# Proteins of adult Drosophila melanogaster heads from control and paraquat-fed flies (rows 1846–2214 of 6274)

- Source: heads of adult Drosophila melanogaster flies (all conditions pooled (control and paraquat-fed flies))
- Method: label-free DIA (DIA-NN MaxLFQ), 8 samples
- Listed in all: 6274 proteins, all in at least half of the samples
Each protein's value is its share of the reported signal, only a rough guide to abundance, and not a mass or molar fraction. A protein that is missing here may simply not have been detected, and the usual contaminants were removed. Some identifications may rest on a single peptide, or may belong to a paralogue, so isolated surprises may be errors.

| gene | description | share (ppm) |
| --- | --- | --- |
| Sec63 | RE14391p | 65 |
| Cyp4p1 | Cytochrome P450 4p1 | 65 |
| Trp1 | Translocation protein SEC62 | 65 |
| Vps20 | Vacuolar protein sorting 20, isoform A | 65 |
| Gk2 | Glycerol kinase | 65 |
| Paf-AHalpha | Platelet-activating factor acetylhydrolase IB subunit beta homolog | 65 |
| Trax | FI16517p1 | 64 |
| tsu | RNA-binding protein 8A | 64 |
| Moca-cyp | Moca-cyp, isoform A | 64 |
| Mtp | Microsomal triacylglycerol transfer protein | 64 |
| ClpP | ATP-dependent Clp protease proteolytic subunit | 64 |
| cg7903 | Uncharacterized protein, isoform A | 64 |
| Ggamma1 | Guanine nucleotide-binding protein subunit gamma-1 | 64 |
| Socs44A | LP02169p | 64 |
| Dmel\CG5126 | LD42035p | 64 |
| Ae2 | Anion exchange protein | 64 |
| CtsB | Cathepsin B1, isoform A | 64 |
| Dmel\CG4872 | Ketimine reductase mu-crystallin | 64 |
| GlnRS | Probable glutamine--tRNA ligase | 64 |
| Osbp | Oxysterol-binding protein | 64 |
| clone | BCL2-associated athanogene 6 | 64 |
| krz | Kurtz arrestin | 64 |
| tutl | Protein turtle | 64 |
| Gpat4 | Glycerol-3-phosphate acyltransferase 4, isoform D | 63 |
| CG15303 | FI20035p1 | 63 |
| RpS21 | Small ribosomal subunit protein eS21 | 63 |
| ine | Sodium- and chloride-dependent GABA transporter ine | 63 |
| Hmgs | 3-hydroxy-3-methylglutaryl coenzyme A synthase | 63 |
| sals | Sarcomere length short, isoform B | 63 |
| Sec20 | IP18173p | 63 |
| BEST:LD29996 | GH21273p | 63 |
| mTor | Serine/threonine-protein kinase mTor | 63 |
| Coq3 | Ubiquinone biosynthesis O-methyltransferase, mitochondrial | 63 |
| SCaMC |  | 63 |
| CG7601 | Dehydrogenase/reductase SDR family protein 7-like | 63 |
| CSN1b | COP9 signalosome complex subunit 1b | 63 |
| CG15347-RB | LP18071p | 63 |
| Nca | Neurocalcin homolog | 63 |
| Cdc37 | Hsp90 co-chaperone Cdc37 | 63 |
| und | Methionine aminopeptidase 2 | 63 |
| Dmel\CG9451 | GH28721p | 63 |
| cg1316 | RE70333p | 63 |
| Tdc2 | MIP05841p | 63 |
| ND-15 | Complex I-15 kDa | 62 |
| Sf3b3 | Splicing factor 3B subunit 3 | 62 |
| Dmel\CG14275 | Protein quiver | 62 |
| Dmel\CG3040 | GM01152p | 62 |
| Prp8 | Pre-mRNA processing factor 8 | 62 |
| CAH9 | Carbonic anhydrase | 62 |
| Dmel\CG1774 | GH08048p | 62 |
| Msr-110 | Msr-110, isoform C | 62 |
| shg | DE-cadherin | 62 |
| moody | G-protein coupled receptor moody | 62 |
| Fbl6 | F-box and leucine-rich repeat protein 6, isoform A | 62 |
| mge | Mitochondrial import receptor subunit TOM22 homolog | 62 |
| Gfat2 | Glutamine--fructose-6-phosphate transaminase (isomerizing) | 62 |
| Rpe | Ribulose-phosphate 3-epimerase | 62 |
| Ufm1 | Ubiquitin-fold modifier 1 | 62 |
| Dmel\CG8199 | 2-oxoisovalerate dehydrogenase subunit alpha | 62 |
| koi | Klaroid protein | 61 |
| su(r) | Dihydropyrimidine dehydrogenase | 61 |
| pont | RuvB-like helicase 1 | 61 |
| polybromo | Polybromo | 61 |
| Pde6 | cGMP-specific 3',5'-cyclic phosphodiesterase | 61 |
| Nup358 | E3 SUMO-protein ligase RanBP2 | 61 |
| EMC2A | ER membrane protein complex subunit 2 | 61 |
| raw | Raw, isoform A | 61 |
| SP99 | trypsin | 61 |
| Spn88Ea | Serine protease inhibitor 88Ea | 61 |
| Coq9 | Ubiquinone biosynthesis protein COQ9, mitochondrial | 61 |
| mRpS26 | Small ribosomal subunit protein mS26 | 61 |
| BcDNA.GH04802 | BcDNA.GH04802 | 61 |
| Sec6 | Exocyst complex component 3 | 61 |
| 128up | Guanylate binding protein 128up | 61 |
| Spase12 | Signal peptidase complex subunit 1 | 61 |
| IleRS | Isoleucyl-tRNA synthetase | 61 |
| Pdcd4 | Programmed cell death protein 4 | 61 |
| Ote | Otefin | 61 |
| Atg18a | WD repeat domain phosphoinositide-interacting protein 2 | 61 |
| Prx6005 | Peroxiredoxin 6005 | 61 |
| CG13621 | BolA-like protein DDB_G0274169 | 60 |
| Lfg | AT21555p | 60 |
| wrm1 | GEO05642p1 | 60 |
| Dmel\CG7231 | Uncharacterized protein, isoform E | 60 |
| hfp | Poly(U)-binding-splicing factor hfp | 60 |
| JhI-26 | Juvenile hormone-inducible protein 26 | 60 |
| cl | Thioredoxin domain-containing protein 17 | 60 |
| mRpL24 | Large ribosomal subunit protein uL24m | 60 |
| Bhmt | Betaine-homocysteine S-methyltransferase | 60 |
| RanGAP | Ran GTPase-activating protein | 60 |
| mys | Integrin beta-PS | 60 |
| crhbp | IP18706p | 60 |
| Dmel\CG1513 | Oxysterol-binding protein | 60 |
| mEFTu2 | Elongation factor Tu, mitochondrial | 60 |
| Dmel\CG8586 | Phenoloxidase-activating factor 2 | 60 |
| swm | Zinc finger protein swm | 60 |
| nst | Phosphoacetylglucosamine mutase | 60 |
| Qsox1 | Sulfhydryl oxidase | 60 |
| Apoltp | Apolipoprotein lipid transfer particle | 60 |
| Dmel\CG5805 | GH22160p | 60 |
| Gclc | Glutamate--cysteine ligase | 60 |
| Swim | RE01730p | 59 |
| CT10168 | GH05102p | 59 |
| GckIII | non-specific serine/threonine protein kinase | 59 |
| mRpS29 | Small ribosomal subunit protein mS29 | 59 |
| Dmel\CG8149 | LD31448p | 59 |
| eRF1 | Eukaryotic peptide chain release factor subunit 1 | 59 |
| Prosalpha2 | Proteasome subunit alpha type-2 | 59 |
| mt:ND5 | NADH-ubiquinone oxidoreductase chain 5 | 59 |
| AIMP2 | Probable aminoacyl tRNA synthase complex-interacting multifunctional protein 2 | 59 |
| Atg3 | Autophagy-related 3 | 59 |
| r-l | Uridine 5'-monophosphate synthase | 59 |
| Bet3 | Trafficking protein particle complex subunit | 59 |
| DnaJ-H | DnaJ homolog, isoform C | 59 |
| Dmel\CG10062 | FXNA-like protease | 59 |
| Ptpa | Serine/threonine-protein phosphatase 2A activator | 59 |
| ND-MWFE | Complex I-MWFE | 59 |
| CG13665 | CHK domain-containing protein | 59 |
| Dmel\CG4849 | 116 kDa U5 small nuclear ribonucleoprotein component | 59 |
| rngo | AT13091p | 59 |
| Dmel\CG30158 | FI21445p1 | 59 |
| Tsp42Ed | Tetraspanin | 59 |
| DCTN1-p150 | Dynactin subunit 1 | 59 |
| zf30C | LD23102p | 59 |
| CG4666 | Protein THEM6 | 58 |
| Dref | DNA replication-related element factor, isoform A | 58 |
| CSN4 | COP9 signalosome complex subunit 4 | 58 |
| TSG101 | Tumor suppressor protein 101 | 58 |
| GCS2beta | Glucosidase 2 subunit beta | 58 |
| CG9059 | Venom dipeptidyl peptidase 4 | 58 |
| Neurochondrin | Neurochondrin homolog | 58 |
| Dmel\CG7382 | Mitochondrial import inner membrane translocase subunit Tim21 | 58 |
| pins | LD33695p | 58 |
| Arpc3A | Actin-related protein 2/3 complex subunit 3 | 58 |
| Capr | Caprin homolog | 58 |
| Dscam1 | Cell adhesion molecule Dscam1 | 58 |
| cg16820 | GH15921p | 58 |
| Naus | CTTNBP2 N-terminal-like protein | 58 |
| cac | Voltage-dependent calcium channel type A subunit alpha-1 | 58 |
| Ubqn | Ubiquilin-like protein | 58 |
| Dmel\CG34117 | Protein FMC1 homolog | 58 |
| Rab18 | GH11193p | 58 |
| Wsck | Putative inactive tyrosine-protein kinase Wsck | 58 |
| Dmel\CG6583 | Protein quiver | 58 |
| Dmel\CG14591 | RH09039p | 58 |
| lig | Protein lingerer | 58 |
| Jheh3 | Epoxide hydrolase | 58 |
| anon-21Cb | IP13529p | 58 |
| Chchd2 | Coiled-coil-helix-coiled-coil-helix domain containing 2, isoform A | 58 |
| Ttd14 | TRPL translocation defect protein 14 | 58 |
| caz | RNA-binding protein cabeza | 58 |
| Dmel\CG10804 | Transporter | 58 |
| TrpRS | Tryptophanyl-tRNA synthetase | 58 |
| Dmel\CG4752 | FI03324p | 58 |
| Dmel\CG14641 | Pre-mRNA-splicing factor RBM22 | 57 |
| Syn2 | FI16515p1 | 57 |
| SkpA | GEO01111p1 | 57 |
| Asap | ArfGAP with SH3 domain, ANK repeat and PH domain-containing protein | 57 |
| Dmel\CG10565 | DnaJ homolog subfamily C member 2 | 57 |
| c12.2 | C12.2, isoform B | 57 |
| x16 | Serine/arginine-rich splicing factor x16 | 57 |
| shakB | Innexin shaking-B | 57 |
| EMC4 | ER membrane protein complex subunit 4 | 57 |
| SmD3 | Small nuclear ribonucleoprotein Sm D3 | 57 |
| Dmel\CG5149 | MTOR-associated protein MEAK7 | 57 |
| v | Tryptophan 2,3-dioxygenase | 57 |
| nito | RNA-binding protein spenito | 57 |
| sw | Cytoplasmic dynein 1 intermediate chain | 57 |
| Npc2b | GEO07678p1 | 57 |
| Jhbp1 | Juvenile hormone binding protein 1 | 57 |
| Pax | Paxillin | 57 |
| alpha-Est10 | Carboxylic ester hydrolase | 57 |
| CSN7 | COP9 signalosome complex subunit 7 | 57 |
| ATP6AP2 | ATPase H(+)-transporting accessory protein 2 | 57 |
| Dmel\CG5080 | LD34147p | 57 |
| Sip1 | GH04176p | 56 |
| Syx7 | LD23667p | 56 |
| Motor | Protein movement modulator | 56 |
| Elp3 | Elongator complex protein 3 | 56 |
| Nmt | Glycylpeptide N-tetradecanoyltransferase | 56 |
| Dmel\CG3589 | Peroxisomal leader peptide-processing protease | 56 |
| Dmel\CG1344 | Uncharacterized protein, isoform A | 56 |
| Act88F | Actin, indirect flight muscle | 56 |
| bif | Bifocal, isoform F | 56 |
| Vha16-1 | V-type proton ATPase 16 kDa proteolipid subunit c | 56 |
| POLDIP2 | Polymerase (DNA-directed), delta interacting protein 2, isoform B | 56 |
| AANATL7 | Arylalkylamine N-acetyltransferase-like 7, isoform A | 56 |
| hoe2 | Hoepel2 | 56 |
| Spn42Dd | Serine protease inhibitor 42Dd | 56 |
| Dmel\CG3226 | Calcyclin-binding protein | 56 |
| anon-WO0172774.24 | UBX domain-containing protein 4 | 56 |
| Coq6 | Ubiquinone biosynthesis monooxygenase COQ6, mitochondrial | 56 |
| Dmel\CG43092 | Uncharacterized protein | 56 |
| CG5356 | U6 snRNA-associated Sm-like protein LSm4 | 56 |
| nmd | GH08677p | 56 |
| Shal | Potassium voltage-gated channel protein Shal | 56 |
| Dmel\CG40470 | FI02158p | 56 |
| Tmem70 | Transmembrane protein 70 homolog, mitochondrial | 56 |
| scramb1 | Phospholipid scramblase | 56 |
| Spg7 | Paraplegin, isoform A | 56 |
| BcDNA:GH04922 | Uncharacterized protein, isoform A | 56 |
| mRpS23 | Mitochondrial ribosomal protein S23 | 56 |
| Dme_CG7627 | FI20146p1 | 56 |
| SmE | Probable small nuclear ribonucleoprotein E | 56 |
| trsn | Component 3 of promoter of RISC | 56 |
| CROT | Carnitine O-octanoyltransferase, isoform A | 56 |
| AP-1mu | Adaptor protein complex 1, mu subunit | 56 |
| Dmel\CG10226 | Uncharacterized protein, isoform A | 56 |
| LeuRS | Leucyl-tRNA synthetase | 55 |
| Dmel\CG6230 | FI03653p | 55 |
| NdufAF4 | NADH dehydrogenase [ubiquinone] 1 alpha subcomplex assembly factor 4 | 55 |
| Faf2 | Fas-associated factor 2, isoform A | 55 |
| NP15.6 | Complex I-ESSS | 55 |
| sau | Golgi phosphoprotein 3 homolog sauron | 55 |
| Dmel\CG31937 | IP05441p | 55 |
| NLaz | Neural lazarillo, isoform B | 55 |
| MTA1-like | Metastasis associated 1-like, isoform D | 55 |
| Shaw | Potassium voltage-gated channel protein Shaw | 55 |
| Dmel\CG15117 | Beta-glucuronidase | 55 |
| Dmel\CG13022 | Uncharacterized protein | 55 |
| RhoGAPp190 | Rho GTPase-activating protein 190 | 55 |
| Vps24 | GH14561p | 55 |
| Dmel\CG2680 | RE47284p | 55 |
| Dmel\CG17111 | FI17836p1 | 55 |
| Dmel\CG8003 | LD35289p | 55 |
| Saf-B | Scaffold attachment factor B, isoform B | 55 |
| Pfdn1 | GEO07746p1 | 55 |
| CG12466 | MIP01391p | 55 |
| Mnn1 | Menin | 55 |
| Ge-1 | Enhancer of mRNA-decapping protein 4 homolog | 55 |
| Ufd1 | Ubiquitin fusion degradation protein 1 homolog | 55 |
| wrd | Well-rounded, isoform B | 55 |
| CG11134 | Probable methylthioribulose-1-phosphate dehydratase | 55 |
| CHKov2 | CHK domain ov2 | 55 |
| Ccp84Ab | Ccp84Ab | 55 |
| Dmel\CG1737 | FI19420p1 | 55 |
| Daao2 | D-amino acid oxidase 2, isoform A | 55 |
| Acbp2 | Acyl-CoA-binding protein homolog | 54 |
| Dmac2 | Distal membrane arm assembly component 2 | 54 |
| Dmel\CG3548 | Regulatory protein zeste | 54 |
| Nak | Numb-associated kinase, isoform A | 54 |
| Arl6IP1 | ADP-ribosylation factor-like protein 6-interacting protein 1 | 54 |
| Tdrd3 | Tudor domain-containing protein 3 | 54 |
| dod | Putative peptidyl-prolyl cis-trans isomerase dodo | 54 |
| qsm | GH08941p | 54 |
| Rab30 | Ras-related protein Rab-30 | 54 |
| Sec10 | Exocyst complex component 5 | 54 |
| Rrp46 | FI06805p | 54 |
| Dmel\CG6984 | Enoyl-CoA hydratase domain-containing protein 3, mitochondrial | 54 |
| Dmel\CG6225 | RE14195p | 54 |
| Syt4 | FI18813p1 | 54 |
| stmA | Protein EFR3 homolog cmp44E | 54 |
| Usp30 | Ubiquitin carboxyl-terminal hydrolase 30 homolog | 54 |
| CG7477 | RE59232p | 54 |
| CG40498-RF | FI20903p1 | 54 |
| Mulk | Acylglycerol kinase, mitochondrial | 54 |
| Dmel\CG8298 | Glycerol kinase | 54 |
| Dmel\CG11147 | RH61964p | 54 |
| ens | Ensconsin, isoform F | 54 |
| mrva | Lysosomal dipeptide transporter MFSD1 | 53 |
| sturkopf | Lipid droplet-associated hydrolase | 53 |
| Taz | Tafazzin | 53 |
| mRpL44 | Mitochondrial ribosomal protein L44 | 53 |
| ArfGAP1 | ADP-ribosylation factor GTPase activating protein 1, isoform A | 53 |
| Dmel\CG6398 | LD36024p | 53 |
| numb | Protein numb | 53 |
| ZnT49B | Solute carrier family 30 member 9 | 53 |
| Usp47 | Ubiquitin carboxyl-terminal hydrolase 47 | 53 |
| Nedd4 | E3 ubiquitin-protein ligase Nedd-4 | 53 |
| SCAR | Wiskott-Aldrich syndrome protein family member | 53 |
| mEFTs | Elongation factor Ts, mitochondrial | 53 |
| Nepl21 | Neprilysin-like 21 | 53 |
| Irp-1A | Citrate hydro-lyase | 53 |
| Cyp4g1 | Cytochrome P450 4g1 | 53 |
| sds22 | GH07711p | 53 |
| mRRF1 | Ribosome-recycling factor, mitochondrial | 53 |
| poe | Protein purity of essence | 53 |
| GstD3 | Inactive glutathione S-transferase D3 | 53 |
| EMC8-9 | ER membrane protein complex subunit 8/9 homolog | 53 |
| EndoG | Endonuclease | 53 |
| Dmel\CG13671 | GH24192p | 52 |
| Prosbeta3 | Proteasome subunit beta type-3 | 52 |
| Spn77Ba | Serine protease inhibitor 77Ba | 52 |
| cindr | CIN85 and CD2AP related, isoform J | 52 |
| CG15055 | Uncharacterized protein, isoform E | 52 |
| CG33331 | Phosphatidate cytidylyltransferase, mitochondrial | 52 |
| Mkk4 | MAP kinase kinase 4, isoform A | 52 |
| Dmel\CG3702 | LP05054p | 52 |
| Fs(2)Ket | Importin subunit beta | 52 |
| MetRS | Methionine--tRNA ligase, cytoplasmic | 52 |
| Dad1 | Dolichyl-diphosphooligosaccharide--protein glycosyltransferase subunit DAD1 | 52 |
| Dmel\CG42376 | GH09380p1 | 52 |
| CG10038 | FAM172 family protein homolog CG10038 | 52 |
| sxc | Protein O-GlcNAc transferase | 52 |
| Rbp9 | RNA-binding protein 9, isoform J | 52 |
| gammaSnap2 | Gamma-soluble NSF attachment protein | 52 |
| Dmel\CG3803 | RE54691p | 52 |
| pst | GH06117p | 52 |
| CG6693 | J domain-containing protein CG6693 | 52 |
| PCNA2 | Proliferating cell nuclear antigen 2 | 52 |
| Sap130 | Sin3A-associated protein 130, isoform C | 52 |
| faf | Probable ubiquitin carboxyl-terminal hydrolase FAF | 52 |
| uif | Uninflatable, isoform C | 52 |
| l(1)G0289 | LD40707p | 52 |
| Dmel\CG16965 | MIP16835p1 | 52 |
| Hsp68 | Heat shock protein 68 | 52 |
| blp | Mitochondrial import inner membrane translocase subunit Tim16 | 52 |
| Sec16 | Secretory 16, isoform I | 52 |
| drk | Growth factor receptor-bound protein 2 | 52 |
| lqf | FI19443p1 | 52 |
| Iswi | Chromatin-remodeling complex ATPase chain Iswi | 51 |
| Dmel\CG9257 | Malectin domain-containing protein | 51 |
| Pkn | Serine/threonine-protein kinase N | 51 |
| eIF5 | Eukaryotic translation initiation factor 5 | 51 |
| Sph242 | Phenoloxidase-activating factor 2 | 51 |
| Acox57D-p | Acyl-coenzyme A oxidase | 51 |
| mgl | Megalin, isoform A | 51 |
| hzg | Phosphatase Herzog | 51 |
| Cbp20 | Nuclear cap-binding protein subunit 2 | 51 |
| pasi2 | LD42595p | 51 |
| Miro | Mitochondrial Rho GTPase | 51 |
| Tep3 | TEP1-F | 51 |
| Dhit | Double hit, isoform B | 51 |
| PsGEF | Protostome-specific GEF, isoform E | 51 |
| CG3996 | TBC1 domain family member 30 | 51 |
| mon2 | Protein MON2 homolog | 51 |
| Ccdc56 | Cytochrome c oxidase assembly factor 3, mitochondrial | 51 |
| Cyp12d1-p | Probable cytochrome P450 12d1 proximal, mitochondrial | 51 |
| CHMP2B | Charged multivesicular body protein 2b | 51 |
| Dmel\CG14964 | Myomesin and myosin binding protein | 51 |
| MAPk-Ak2 | MAP kinase-activated protein kinase 2 | 51 |
| CG31149 | Uncharacterized protein, isoform E | 51 |
| Dmel\CG7724 | GH25466p | 51 |
| p120ctn | Adherens junction protein p120 | 51 |
| Lamtor3 | Ragulator complex protein LAMTOR3 homolog | 51 |
| Wdr37 | WD repeat-containing protein 37 | 51 |
| LKRSDH | Lysine ketoglutarate reductase | 51 |
| CG31367 | Uncharacterized protein, isoform C | 51 |
| Dmel\CG5989 | GH26459p | 51 |
| Nadsyn | Glutamine-dependent NAD(+) synthetase | 51 |
| san | Probable N-acetyltransferase san | 51 |
| wds | Protein will die slowly | 50 |
| AP-1gamma | AP-1 complex subunit gamma | 50 |
| CG5822 | LP22840p | 50 |
| NitFhit | Nitrilase and fragile histidine triad fusion protein NitFhit | 50 |
| Pss | Phosphatidylserine synthase | 50 |
| Dmel\CG13950 | Galectin | 50 |
| fusl | Fuseless, isoform A | 50 |
| CrebB | Cyclic AMP response element-binding protein B | 50 |
| Cpr47Ee | Cuticular protein 47Ee | 50 |
| Rpi | Ribose-5-phosphate isomerase | 50 |
| CG9112 | Reticulocalbin-3 | 50 |
| RanBP3 | LD02979p | 50 |
| kumpel | Kin of rumpel, isoform D | 50 |
| anon-EST:Posey268 | RE33981p | 50 |
| Dmel\CG8086 | Uncharacterized protein, isoform I | 50 |
| ck | Myosin-VIIa | 50 |
| TrpRS-m | Tryptophanyl-tRNA synthetase | 50 |
| Sep15 | CG7484 protein | 50 |
| g | AP-3 complex subunit delta | 50 |
| Dph5 | Diphthine methyl ester synthase | 50 |
| CG17926 | Uncharacterized protein, isoform H | 50 |
| bchs | Blue cheese | 50 |
| CG15099 | Protein DOP1 homolog | 49 |
| Lmpt | Limpet, isoform K | 49 |
| msps | Protein mini spindles | 49 |
| hook | Protein hook | 49 |
| Dmel\CG9344 | U6 snRNA-associated Sm-like protein LSm6 | 49 |
| frm | Farmer, isoform H | 49 |